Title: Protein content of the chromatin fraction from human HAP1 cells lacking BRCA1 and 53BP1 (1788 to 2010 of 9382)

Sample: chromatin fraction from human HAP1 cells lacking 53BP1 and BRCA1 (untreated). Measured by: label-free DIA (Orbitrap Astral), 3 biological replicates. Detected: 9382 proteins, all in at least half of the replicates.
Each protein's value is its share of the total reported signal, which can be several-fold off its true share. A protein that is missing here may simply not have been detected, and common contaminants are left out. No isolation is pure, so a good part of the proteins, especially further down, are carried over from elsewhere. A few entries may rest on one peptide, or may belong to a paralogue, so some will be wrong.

{"rank": 1788, "gene name": "PPP1R7", "share (ppm)": 89, "found in": "3/3"}
{"rank": 1789, "gene name": "MRPS7", "share (ppm)": 89, "found in": "3/3"}
{"rank": 1790, "gene name": "DNAAF5", "share (ppm)": 89, "found in": "3/3"}
{"rank": 1791, "gene name": "ISOC2", "share (ppm)": 88, "found in": "3/3"}
{"rank": 1792, "gene name": "DDX56", "share (ppm)": 88, "found in": "3/3"}
{"rank": 1793, "gene name": "RPE", "share (ppm)": 88, "found in": "3/3"}
{"rank": 1794, "gene name": "SUPT5H", "share (ppm)": 88, "found in": "3/3"}
{"rank": 1795, "gene name": "SRSF11", "share (ppm)": 88, "found in": "3/3"}
{"rank": 1796, "gene name": "TMOD1/TMOD3", "share (ppm)": 88, "found in": "3/3"}
{"rank": 1797, "gene name": "TSPAN13", "share (ppm)": 88, "found in": "3/3"}
{"rank": 1798, "gene name": "KMT2D", "share (ppm)": 88, "found in": "3/3"}
{"rank": 1799, "gene name": "MIA3", "share (ppm)": 88, "found in": "3/3"}
{"rank": 1800, "gene name": "CNN2", "share (ppm)": 88, "found in": "3/3"}
{"rank": 1801, "gene name": "TBC1D15", "share (ppm)": 88, "found in": "3/3"}
{"rank": 1802, "gene name": "RPL37A", "share (ppm)": 88, "found in": "3/3"}
{"rank": 1803, "gene name": "MYEF2", "share (ppm)": 88, "found in": "3/3"}
{"rank": 1804, "gene name": "ERLIN2", "share (ppm)": 88, "found in": "3/3"}
{"rank": 1805, "gene name": "ADK", "share (ppm)": 88, "found in": "3/3"}
{"rank": 1806, "gene name": "NCAPH", "share (ppm)": 88, "found in": "3/3"}
{"rank": 1807, "gene name": "RRAS/RRAS2", "share (ppm)": 87, "found in": "3/3"}
{"rank": 1808, "gene name": "ALDH6A1", "share (ppm)": 87, "found in": "3/3"}
{"rank": 1809, "gene name": "RNPEP", "share (ppm)": 87, "found in": "3/3"}
{"rank": 1810, "gene name": "PALS2", "share (ppm)": 87, "found in": "3/3"}
{"rank": 1811, "gene name": "CPOX", "share (ppm)": 87, "found in": "3/3"}
{"rank": 1812, "gene name": "MRE11", "share (ppm)": 87, "found in": "3/3"}
{"rank": 1813, "gene name": "RDX", "share (ppm)": 87, "found in": "3/3"}
{"rank": 1814, "gene name": "GIPC1", "share (ppm)": 87, "found in": "3/3"}
{"rank": 1815, "gene name": "SART3", "share (ppm)": 87, "found in": "3/3"}
{"rank": 1816, "gene name": "TMED3", "share (ppm)": 87, "found in": "3/3"}
{"rank": 1817, "gene name": "DRG2", "share (ppm)": 87, "found in": "3/3"}
{"rank": 1818, "gene name": "LETM1", "share (ppm)": 87, "found in": "3/3"}
{"rank": 1819, "gene name": "TIGAR", "share (ppm)": 87, "found in": "3/3"}
{"rank": 1820, "gene name": "DCLK1", "share (ppm)": 87, "found in": "3/3"}
{"rank": 1821, "gene name": "YLPM1", "share (ppm)": 87, "found in": "3/3"}
{"rank": 1822, "gene name": "UBA3", "share (ppm)": 87, "found in": "3/3"}
{"rank": 1823, "gene name": "SRP9", "share (ppm)": 87, "found in": "3/3"}
{"rank": 1824, "gene name": "HAT1", "share (ppm)": 86, "found in": "3/3"}
{"rank": 1825, "gene name": "ELAC2", "share (ppm)": 86, "found in": "3/3"}
{"rank": 1826, "gene name": "TWF1", "share (ppm)": 86, "found in": "3/3"}
{"rank": 1827, "gene name": "PMVK", "share (ppm)": 86, "found in": "3/3"}
{"rank": 1828, "gene name": "DOHH", "share (ppm)": 86, "found in": "3/3"}
{"rank": 1829, "gene name": "RCN2", "share (ppm)": 86, "found in": "3/3"}
{"rank": 1830, "gene name": "MLH1", "share (ppm)": 86, "found in": "3/3"}
{"rank": 1831, "gene name": "HEBP1", "share (ppm)": 86, "found in": "3/3"}
{"rank": 1832, "gene name": "SRI", "share (ppm)": 86, "found in": "3/3"}
{"rank": 1833, "gene name": "TPD52", "share (ppm)": 86, "found in": "3/3"}
{"rank": 1834, "gene name": "HS2ST1", "share (ppm)": 86, "found in": "3/3"}
{"rank": 1835, "gene name": "URB2", "share (ppm)": 86, "found in": "3/3"}
{"rank": 1836, "gene name": "LSG1", "share (ppm)": 86, "found in": "3/3"}
{"rank": 1837, "gene name": "RHOT2", "share (ppm)": 85, "found in": "3/3"}
{"rank": 1838, "gene name": "LASP1", "share (ppm)": 85, "found in": "3/3"}
{"rank": 1839, "gene name": "PTPN11", "share (ppm)": 85, "found in": "3/3"}
{"rank": 1840, "gene name": "CA2", "share (ppm)": 85, "found in": "3/3"}
{"rank": 1841, "gene name": "HDHD5", "share (ppm)": 85, "found in": "3/3"}
{"rank": 1842, "gene name": "PAWR", "share (ppm)": 85, "found in": "3/3"}
{"rank": 1843, "gene name": "USP10", "share (ppm)": 85, "found in": "3/3"}
{"rank": 1844, "gene name": "DCAKD", "share (ppm)": 85, "found in": "3/3"}
{"rank": 1845, "gene name": "CDK11B/CDK11A", "share (ppm)": 85, "found in": "3/3"}
{"rank": 1846, "gene name": "TMED5", "share (ppm)": 85, "found in": "3/3"}
{"rank": 1847, "gene name": "RIDA", "share (ppm)": 85, "found in": "3/3"}
{"rank": 1848, "gene name": "TRIR", "share (ppm)": 85, "found in": "3/3"}
{"rank": 1849, "gene name": "PGM1", "share (ppm)": 85, "found in": "3/3"}
{"rank": 1850, "gene name": "AKR1E2", "share (ppm)": 85, "found in": "3/3"}
{"rank": 1851, "gene name": "SMARCE1", "share (ppm)": 85, "found in": "3/3"}
{"rank": 1852, "gene name": "RRP15", "share (ppm)": 85, "found in": "3/3"}
{"rank": 1853, "gene name": "USP9Y/USP9X", "share (ppm)": 85, "found in": "3/3"}
{"rank": 1854, "gene name": "RAC1", "share (ppm)": 85, "found in": "3/3"}
{"rank": 1855, "gene name": "RRP1B", "share (ppm)": 85, "found in": "3/3"}
{"rank": 1856, "gene name": "RING1/RNF2", "share (ppm)": 84, "found in": "3/3"}
{"rank": 1857, "gene name": "CPD", "share (ppm)": 84, "found in": "3/3"}
{"rank": 1858, "gene name": "EXOSC3", "share (ppm)": 84, "found in": "3/3"}
{"rank": 1859, "gene name": "FIP1L1", "share (ppm)": 84, "found in": "3/3"}
{"rank": 1860, "gene name": "MRPL21", "share (ppm)": 84, "found in": "3/3"}
{"rank": 1861, "gene name": "PPP1R12A", "share (ppm)": 84, "found in": "3/3"}
{"rank": 1862, "gene name": "FLOT1", "share (ppm)": 84, "found in": "3/3"}
{"rank": 1863, "gene name": "NSF", "share (ppm)": 84, "found in": "3/3"}
{"rank": 1864, "gene name": "NUP37", "share (ppm)": 84, "found in": "3/3"}
{"rank": 1865, "gene name": "SEPHS1", "share (ppm)": 84, "found in": "3/3"}
{"rank": 1866, "gene name": "COQ6", "share (ppm)": 84, "found in": "3/3"}
{"rank": 1867, "gene name": "UBXN1", "share (ppm)": 84, "found in": "3/3"}
{"rank": 1868, "gene name": "EIF2AK2", "share (ppm)": 84, "found in": "3/3"}
{"rank": 1869, "gene name": "TAMM41", "share (ppm)": 84, "found in": "3/3"}
{"rank": 1870, "gene name": "DCTN1", "share (ppm)": 84, "found in": "3/3"}
{"rank": 1871, "gene name": "TRIM24", "share (ppm)": 84, "found in": "3/3"}
{"rank": 1872, "gene name": "VPS4A", "share (ppm)": 84, "found in": "3/3"}
{"rank": 1873, "gene name": "NFS1", "share (ppm)": 84, "found in": "3/3"}
{"rank": 1874, "gene name": "XPOT", "share (ppm)": 83, "found in": "3/3"}
{"rank": 1875, "gene name": "GPX4", "share (ppm)": 83, "found in": "3/3"}
{"rank": 1876, "gene name": "C19orf53", "share (ppm)": 83, "found in": "3/3"}
{"rank": 1877, "gene name": "USO1", "share (ppm)": 83, "found in": "3/3"}
{"rank": 1878, "gene name": "SACM1L", "share (ppm)": 83, "found in": "3/3"}
{"rank": 1879, "gene name": "SNX27", "share (ppm)": 83, "found in": "3/3"}
{"rank": 1880, "gene name": "POGLUT2", "share (ppm)": 83, "found in": "3/3"}
{"rank": 1881, "gene name": "AP3B1", "share (ppm)": 83, "found in": "3/3"}
{"rank": 1882, "gene name": "ARGLU1", "share (ppm)": 83, "found in": "3/3"}
{"rank": 1883, "gene name": "RAB3B", "share (ppm)": 83, "found in": "3/3"}
{"rank": 1884, "gene name": "MMUT", "share (ppm)": 83, "found in": "3/3"}
{"rank": 1885, "gene name": "HEXA", "share (ppm)": 83, "found in": "3/3"}
{"rank": 1886, "gene name": "SMAD9/SMAD3/SMAD2", "share (ppm)": 83, "found in": "3/3"}
{"rank": 1887, "gene name": "MYCBP", "share (ppm)": 83, "found in": "3/3"}
{"rank": 1888, "gene name": "PDCD6", "share (ppm)": 83, "found in": "3/3"}
{"rank": 1889, "gene name": "ATL3", "share (ppm)": 83, "found in": "3/3"}
{"rank": 1890, "gene name": "CRYZ", "share (ppm)": 83, "found in": "3/3"}
{"rank": 1891, "gene name": "HBS1L", "share (ppm)": 83, "found in": "3/3"}
{"rank": 1892, "gene name": "OSBPL8", "share (ppm)": 83, "found in": "3/3"}
{"rank": 1893, "gene name": "ARIH1", "share (ppm)": 83, "found in": "3/3"}
{"rank": 1894, "gene name": "MPG", "share (ppm)": 83, "found in": "3/3"}
{"rank": 1895, "gene name": "CSTF1", "share (ppm)": 82, "found in": "3/3"}
{"rank": 1896, "gene name": "UBAP2", "share (ppm)": 82, "found in": "3/3"}
{"rank": 1897, "gene name": "ANKRD30B/ANKRD30A", "share (ppm)": 82, "found in": "3/3"}
{"rank": 1898, "gene name": "NNT", "share (ppm)": 82, "found in": "3/3"}
{"rank": 1899, "gene name": "ATP5F1C", "share (ppm)": 82, "found in": "3/3"}
{"rank": 1900, "gene name": "UBE2O", "share (ppm)": 82, "found in": "3/3"}
{"rank": 1901, "gene name": "AIP", "share (ppm)": 82, "found in": "3/3"}
{"rank": 1902, "gene name": "EXOSC4", "share (ppm)": 82, "found in": "3/3"}
{"rank": 1903, "gene name": "NIP7", "share (ppm)": 82, "found in": "3/3"}
{"rank": 1904, "gene name": "PARN", "share (ppm)": 82, "found in": "3/3"}
{"rank": 1905, "gene name": "HLTF", "share (ppm)": 82, "found in": "3/3"}
{"rank": 1906, "gene name": "SCO2", "share (ppm)": 82, "found in": "3/3"}
{"rank": 1907, "gene name": "COX6C", "share (ppm)": 82, "found in": "3/3"}
{"rank": 1908, "gene name": "MAVS", "share (ppm)": 82, "found in": "3/3"}
{"rank": 1909, "gene name": "DAP3", "share (ppm)": 82, "found in": "3/3"}
{"rank": 1910, "gene name": "FKBP11", "share (ppm)": 82, "found in": "3/3"}
{"rank": 1911, "gene name": "GNA12/GNA13", "share (ppm)": 82, "found in": "3/3"}
{"rank": 1912, "gene name": "TKFC", "share (ppm)": 82, "found in": "3/3"}
{"rank": 1913, "gene name": "DLGAP5", "share (ppm)": 81, "found in": "3/3"}
{"rank": 1914, "gene name": "ASH2L", "share (ppm)": 81, "found in": "3/3"}
{"rank": 1915, "gene name": "TLE3", "share (ppm)": 81, "found in": "3/3"}
{"rank": 1916, "gene name": "ABCD3", "share (ppm)": 81, "found in": "3/3"}
{"rank": 1917, "gene name": "CTPS2", "share (ppm)": 81, "found in": "3/3"}
{"rank": 1918, "gene name": "RAD50", "share (ppm)": 81, "found in": "3/3"}
{"rank": 1919, "gene name": "RO60", "share (ppm)": 81, "found in": "3/3"}
{"rank": 1920, "gene name": "NUDT16L1", "share (ppm)": 81, "found in": "3/3"}
{"rank": 1921, "gene name": "KRR1", "share (ppm)": 81, "found in": "3/3"}
{"rank": 1922, "gene name": "NXF1", "share (ppm)": 81, "found in": "3/3"}
{"rank": 1923, "gene name": "GLYR1", "share (ppm)": 81, "found in": "3/3"}
{"rank": 1924, "gene name": "NOB1", "share (ppm)": 81, "found in": "3/3"}
{"rank": 1925, "gene name": "YAP1", "share (ppm)": 81, "found in": "3/3"}
{"rank": 1926, "gene name": "DDX27", "share (ppm)": 81, "found in": "3/3"}
{"rank": 1927, "gene name": "CTNNB1", "share (ppm)": 81, "found in": "3/3"}
{"rank": 1928, "gene name": "PSMD9", "share (ppm)": 81, "found in": "3/3"}
{"rank": 1929, "gene name": "FBXO22", "share (ppm)": 81, "found in": "3/3"}
{"rank": 1930, "gene name": "NDUFB11", "share (ppm)": 81, "found in": "3/3"}
{"rank": 1931, "gene name": "KPNA4", "share (ppm)": 81, "found in": "3/3"}
{"rank": 1932, "gene name": "TACO1", "share (ppm)": 81, "found in": "3/3"}
{"rank": 1933, "gene name": "CAST", "share (ppm)": 81, "found in": "3/3"}
{"rank": 1934, "gene name": "SNCA/SNCB", "share (ppm)": 81, "found in": "3/3"}
{"rank": 1935, "gene name": "XPO7", "share (ppm)": 81, "found in": "3/3"}
{"rank": 1936, "gene name": "NIT2", "share (ppm)": 81, "found in": "3/3"}
{"rank": 1937, "gene name": "AKAP12", "share (ppm)": 81, "found in": "3/3"}
{"rank": 1938, "gene name": "NDRG3", "share (ppm)": 81, "found in": "3/3"}
{"rank": 1939, "gene name": "EIF2B1", "share (ppm)": 80, "found in": "3/3"}
{"rank": 1940, "gene name": "PITRM1", "share (ppm)": 80, "found in": "3/3"}
{"rank": 1941, "gene name": "MPHOSPH10", "share (ppm)": 80, "found in": "3/3"}
{"rank": 1942, "gene name": "KIF2C", "share (ppm)": 80, "found in": "3/3"}
{"rank": 1943, "gene name": "RBMXL1", "share (ppm)": 80, "found in": "3/3"}
{"rank": 1944, "gene name": "KLHDC4", "share (ppm)": 80, "found in": "3/3"}
{"rank": 1945, "gene name": "MRPS11", "share (ppm)": 80, "found in": "3/3"}
{"rank": 1946, "gene name": "PRCP", "share (ppm)": 80, "found in": "3/3"}
{"rank": 1947, "gene name": "SRRM1", "share (ppm)": 80, "found in": "3/3"}
{"rank": 1948, "gene name": "SYPL1", "share (ppm)": 80, "found in": "3/3"}
{"rank": 1949, "gene name": "UTP15", "share (ppm)": 80, "found in": "3/3"}
{"rank": 1950, "gene name": "PEX14", "share (ppm)": 80, "found in": "3/3"}
{"rank": 1951, "gene name": "ASPH", "share (ppm)": 80, "found in": "3/3"}
{"rank": 1952, "gene name": "ATP13A1", "share (ppm)": 80, "found in": "3/3"}
{"rank": 1953, "gene name": "PDXP", "share (ppm)": 80, "found in": "3/3"}
{"rank": 1954, "gene name": "CABP7", "share (ppm)": 80, "found in": "2/3"}
{"rank": 1955, "gene name": "IWS1", "share (ppm)": 80, "found in": "3/3"}
{"rank": 1956, "gene name": "RTF1", "share (ppm)": 80, "found in": "3/3"}
{"rank": 1957, "gene name": "CLINT1", "share (ppm)": 80, "found in": "3/3"}
{"rank": 1958, "gene name": "FAF1", "share (ppm)": 80, "found in": "3/3"}
{"rank": 1959, "gene name": "CDCA5", "share (ppm)": 80, "found in": "3/3"}
{"rank": 1960, "gene name": "RMDN1", "share (ppm)": 79, "found in": "3/3"}
{"rank": 1961, "gene name": "EPHX1", "share (ppm)": 79, "found in": "3/3"}
{"rank": 1962, "gene name": "PCDHA10", "share (ppm)": 79, "found in": "3/3"}
{"rank": 1963, "gene name": "RHOA", "share (ppm)": 79, "found in": "3/3"}
{"rank": 1964, "gene name": "TOR3A", "share (ppm)": 79, "found in": "3/3"}
{"rank": 1965, "gene name": "PPP2R2A/PPP2R2C", "share (ppm)": 79, "found in": "3/3"}
{"rank": 1966, "gene name": "IPO11", "share (ppm)": 79, "found in": "3/3"}
{"rank": 1967, "gene name": "CRK", "share (ppm)": 79, "found in": "3/3"}
{"rank": 1968, "gene name": "KIF20A", "share (ppm)": 79, "found in": "3/3"}
{"rank": 1969, "gene name": "RAP1GDS1", "share (ppm)": 79, "found in": "3/3"}
{"rank": 1970, "gene name": "CTSV/CTSL", "share (ppm)": 79, "found in": "3/3"}
{"rank": 1971, "gene name": "PARP4", "share (ppm)": 79, "found in": "3/3"}
{"rank": 1972, "gene name": "RAB6A", "share (ppm)": 79, "found in": "3/3"}
{"rank": 1973, "gene name": "ACOT9", "share (ppm)": 79, "found in": "3/3"}
{"rank": 1974, "gene name": "ALG8", "share (ppm)": 79, "found in": "3/3"}
{"rank": 1975, "gene name": "DHRS7", "share (ppm)": 79, "found in": "3/3"}
{"rank": 1976, "gene name": "PRKCSH", "share (ppm)": 79, "found in": "3/3"}
{"rank": 1977, "gene name": "RIOX2", "share (ppm)": 79, "found in": "3/3"}
{"rank": 1978, "gene name": "CLPP", "share (ppm)": 79, "found in": "3/3"}
{"rank": 1979, "gene name": "EMC7", "share (ppm)": 79, "found in": "3/3"}
{"rank": 1980, "gene name": "PPP4C", "share (ppm)": 79, "found in": "3/3"}
{"rank": 1981, "gene name": "DTD1", "share (ppm)": 79, "found in": "3/3"}
{"rank": 1982, "gene name": "YARS2", "share (ppm)": 78, "found in": "3/3"}
{"rank": 1983, "gene name": "FLNC", "share (ppm)": 78, "found in": "3/3"}
{"rank": 1984, "gene name": "GBA1", "share (ppm)": 78, "found in": "3/3"}
{"rank": 1985, "gene name": "WDR75", "share (ppm)": 78, "found in": "3/3"}
{"rank": 1986, "gene name": "STAT3", "share (ppm)": 78, "found in": "3/3"}
{"rank": 1987, "gene name": "RBFOX2", "share (ppm)": 78, "found in": "3/3"}
{"rank": 1988, "gene name": "DENND5B", "share (ppm)": 78, "found in": "3/3"}
{"rank": 1989, "gene name": "TBRG4", "share (ppm)": 78, "found in": "3/3"}
{"rank": 1990, "gene name": "RBM19", "share (ppm)": 78, "found in": "3/3"}
{"rank": 1991, "gene name": "PRKRA", "share (ppm)": 78, "found in": "3/3"}
{"rank": 1992, "gene name": "MRPS22", "share (ppm)": 78, "found in": "3/3"}
{"rank": 1993, "gene name": "SEC23A", "share (ppm)": 78, "found in": "3/3"}
{"rank": 1994, "gene name": "CPSF2", "share (ppm)": 78, "found in": "3/3"}
{"rank": 1995, "gene name": "CD2BP2", "share (ppm)": 78, "found in": "3/3"}
{"rank": 1996, "gene name": "SYAP1", "share (ppm)": 78, "found in": "3/3"}
{"rank": 1997, "gene name": "PDXK", "share (ppm)": 78, "found in": "3/3"}
{"rank": 1998, "gene name": "BRD4", "share (ppm)": 77, "found in": "3/3"}
{"rank": 1999, "gene name": "PTPN1", "share (ppm)": 77, "found in": "3/3"}
{"rank": 2000, "gene name": "GCC1", "share (ppm)": 77, "found in": "3/3"}
{"rank": 2001, "gene name": "DLG3", "share (ppm)": 77, "found in": "3/3"}
{"rank": 2002, "gene name": "PIR", "share (ppm)": 77, "found in": "3/3"}
{"rank": 2003, "gene name": "NUP188", "share (ppm)": 77, "found in": "3/3"}
{"rank": 2004, "gene name": "ACAD9", "share (ppm)": 77, "found in": "3/3"}
{"rank": 2005, "gene name": "NTPCR", "share (ppm)": 77, "found in": "3/3"}
{"rank": 2006, "gene name": "CBFB", "share (ppm)": 77, "found in": "3/3"}
{"rank": 2007, "gene name": "SCD", "share (ppm)": 77, "found in": "3/3"}
{"rank": 2008, "gene name": "TBL1X/TBL1Y/TBL1XR1", "share (ppm)": 77, "found in": "3/3"}
{"rank": 2009, "gene name": "OSGEP", "share (ppm)": 77, "found in": "3/3"}
{"rank": 2010, "gene name": "TSFM", "share (ppm)": 77, "found in": "3/3"}